# VTC1, Vacuolar transporter chaperone complex subunit 1 in Saccharomyces cerevisiae

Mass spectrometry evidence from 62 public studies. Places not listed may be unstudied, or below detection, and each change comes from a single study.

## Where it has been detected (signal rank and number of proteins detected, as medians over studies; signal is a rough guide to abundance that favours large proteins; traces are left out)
cultured cells; no. 920 of 3500 (47 studies, middle half 540 to 1300)

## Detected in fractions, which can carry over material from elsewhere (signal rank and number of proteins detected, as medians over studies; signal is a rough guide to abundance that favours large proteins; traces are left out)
cultured cells, vacuolar membrane; no. 71 of 2600 (1 study)
cultured cells, 6,000 g pellet; no. 370 of 4000 (1 study)
cultured cells, vacuoles; no. 290 of 2000 (2 studies, 100 to 490)
cultured cells, 3,000 g pellet; no. 570 of 3900 (1 study)
cultured cells, 12,000 g pellet; no. 590 of 3600 (1 study)
cultured cells, ER membranes, Rtn1 immunoisolation; no. 530 of 2300 (1 study)
cultured cells, 1,000 g pellet; no. 700 of 3900 (1 study)
cultured cells, mitochondria; no. 590 of 2700 (4 studies, 390 to 690)
cultured cells, ER membranes, Elo3 immunoisolation; no. 580 of 2100 (1 study)
cultured cells, insoluble fraction; no. 840 of 3200 (1 study)

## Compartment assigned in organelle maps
vacuole; yeast cells

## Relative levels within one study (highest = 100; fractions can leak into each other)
fractions of cultured cells: carbonate-washed membranes 100, ER membranes, Rtn1 immunoisolation 50, crude membranes 41, whole 2
fractions of cultured cells: 100 kDa filter retentate 100
fractions of cultured cells: 6,000 g pellet 100, 3,000 g pellet 65, 12,000 g pellet 46, 1,000 g pellet 39, down to 24,000 g pellet 12

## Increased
Saccharomyces cerevisiae chemostat cultures at dilution rate 0.2 per hour; nitrogen limitation (C/N 30) vs carbon limitation: 1.5x (n=2)
Saccharomyces cerevisiae cells; 2 h recovery vs YPE growth, wild type: 1.9x (n=3)

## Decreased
exponentially growing Saccharomyces cerevisiae W303 cells in YEPD medium at 25 °C; ubc4 deletion vs wild type: 1.6x (n=3)
Saccharomyces cerevisiae W303-derived yeast cells; pho81 deletion vs wild type, both under phosphate starvation: 8.9x (n=3)
Saccharomyces cerevisiae W303-derived yeast cells; atg13 pho81 double deletion vs wild type, both under phosphate starvation: 8.9x (n=3)
Saccharomyces cerevisiae W303-derived yeast cells; atg13 pho81 double deletion vs wild type, both under nitrogen starvation: 2.1x (n=3)
clarified lysate of Saccharomyces cerevisiae BY4742 cells from log-phase culture; desiccated and rehydrated soluble fraction vs total lysate: 12x (n=3)
baker's yeast cells; FAS2 promoter and 5' UTR swap vs wild type: 1.8x (n=4)
mitochondria isolated from Saccharomyces cerevisiae YPH499 cells; 37 °C vs 23 °C in wild type: 1.9x (n=4)

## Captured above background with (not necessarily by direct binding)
anti-GFP pull-downs from rapamycin-treated Saccharomyces cerevisiae cells; eGFP-Atg8 pull-down (wild-type Ede1) vs untagged control: quantified only in Atg8 with Ede1 (n=4)
TAP-tag purifications from Saccharomyces cerevisiae cells vs total protein extract of Saccharomyces cerevisiae cells; Lsm7-TAP pull-down vs total extract: quantified only in Lsm7 pull-down (n=3)

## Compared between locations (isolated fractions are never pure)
Saccharomyces cerevisiae cells expressing Elo3 bait grown in SCD complete medium; Elo3-isolated ER membranes vs whole cell lysate: 11x higher (n=3)
Saccharomyces cerevisiae cells expressing Rtn1 bait grown in SCD complete medium; Rtn1-isolated ER membranes vs whole cell lysate: 11x higher (n=3)